# threo-beta-Methylaspartic acid

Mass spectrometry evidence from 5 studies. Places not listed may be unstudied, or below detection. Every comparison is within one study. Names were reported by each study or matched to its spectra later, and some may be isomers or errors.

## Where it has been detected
- liver (Mus musculus) — 2 studies
- latex (Hevea brasiliensis) — 1 study
- blood plasma (Mus musculus) — 1 study
- gastrocnemius muscle (Mus musculus) — 1 study